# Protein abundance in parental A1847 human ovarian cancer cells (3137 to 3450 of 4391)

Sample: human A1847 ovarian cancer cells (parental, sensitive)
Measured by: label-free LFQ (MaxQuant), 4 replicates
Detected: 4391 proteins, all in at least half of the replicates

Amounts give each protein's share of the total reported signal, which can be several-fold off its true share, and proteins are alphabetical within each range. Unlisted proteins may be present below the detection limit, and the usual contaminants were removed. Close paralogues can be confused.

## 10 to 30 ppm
AAMP; ABI3; ACOT1/ACOT2; ACOT13; ADPGK; ADPRS; AGTRAP; AIFM2; AKT1S1; ALDH16A1; ANAPC5; ANKRD28; AP1S2; ARRB2; ASCC2; ATL2; ATP6AP1; AUP1; BAIAP2L1; BAZ2A; BNIP1; BOD1L1; BRCC3; BRD8; C19orf25; CALCOCO2; CAMSAP2; CC2D1B; CCDC134.
CCDC25; CDC42BPB; CDCA3; CDK12; CDK6; CENPE; CHAF1B; CHCHD1; CHD1; CHD1L; COG1; COPRS; CPSF2; CRYZL1; CTSL; CUTC; DERA; DHX37; DNAJC2; DNLZ; DOCK1; DPM1; DTD1; EHMT2; EIF4E2; EIF4G3; EMC4; EML3; EPN2.
EPS8; ERAP1; EXOC6B; FAM111A; FANCA; FARP1; FIBP; FMC1; FOSL2; FTSJ1; FYTTD1; GADD45GIP1; GFER; GINS1; GINS2; GIT2; GNAO1; GPAT4; GPATCH1; HAUS3; HAUS6; HIF1AN; HMBS; HMOX1; HPCAL1/HPCA; HTATSF1; IAH1; IFT27; INTS3.
ISCA2; IVD; KATNAL1; KIF20A; KLF5; KNSTRN; LCLAT1; LGALS3BP; LGMN; LSM12; LYN; MAN1A2; MARK2; MCCC1; MED15; MED16; MED18; MED22; MED27; MGAT2; MICAL3; MICALL1; MPDU1; MRM3; MRPL28; MRPL38; MRPL46; MRPS17; MRPS25.
MRPS5; MSH3; MTR; MYCBP2; NARS2; NDUFB6; NECAP1; NFYC; NGDN; NLRP10; NLRP7; NOL9; NOM1; NPC1; NSD2; NSD3; NUB1; NUDT1; ORC2; P3H1; PCF11; PDZD11; PHF5A; PHLDB2; PIK3C2A; PIN4; PKP2; PKP3; PNKP.
POGLUT1; POLB; POLE; POLR1D; POLR2J3/POLR2J2/POLR2J; PPP1R10; PPP2CA; PPP6R1; PRKAG1; PRTFDC1; PSMD10; QSOX1; RAB11FIP5; RAC2; RAPH1; RBM5; RELB; RHOBTB3; RIN1; RNASEH2C; RP2; RPP40; RPS6KB1; RRP8; RSL24D1; SCAF8; SCAMP4; SCARB2; SEC24D.
SERPINB8; SGTB; SHC1; SIPA1; SLC12A4; SLC25A4; SLC44A2; SLC7A1; SMAD2; SNX15; SNX17; SPATS2; STAG3; STRN; SUGP1; TAF2; TAMM41; TAPBP; TBC1D5; TERF2IP; TIMM17B; TM9SF1; TMCO5A; TMF1; TOM1; TPP1; TRIM47; TRMT5; TTC4.
TTF2; TUFT1; TXN2; UBAC2; UBE2A/UBE2B; UBE2L6; UBR7; UBXN6; UFSP2; UGCG; USP48; UTP11; VPS18; VPS26B; VPS52; WDR11; WDR33; YES1; YIF1B; ZC3H4; ZC3HC1; ZMYM3; ZNF143; ZNF428; ZNF598; ZNRD2.

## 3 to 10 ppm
ADGRE5; AKAP1; ARHGDIB; ARIH1; BABAM1; BCS1L; BDH1; BTAF1; CCDC137; CCZ1/CCZ1B; CDK9; CEP55; COG3; COMMD8; COQ9; CTU2; DHX40; DNAJC17; DUSP12; EIF1AD; ENDOD1; EPCAM; FAH; FAM83G; FANCI; FAR1; FOCAD.
GAMT; GFM2; GPALPP1; GSTM2; GTF2E2; HPS6; IFIT5; IRGQ; KCMF1; KIF21A; LNPEP; LSM7; MAP2K3; MAP4K5; MLST8; MORC2; MORC3; MRPL23; MRPL44; MRPS11; MRPS21; MRTFB; MT-ND5; MTRR; NCDN; NIPSNAP1; ORC4.
PALS1; PAXX; PDLIM3; POLR1E; POLR1F; PRCC; PRORP; RBFOX2; RBMX; RFLNB; RNGTT; SHARPIN; SHOC2; SP1; SPOUT1; STAM2; STAMBP; STK4; STX3; SVIP; TBC1D9B; TIMM29; TIMMDC1; TKFC; TNFRSF12A; TOR1A; TRIOBP.
UBE4A; UGT8; VPS33A; ZNF622.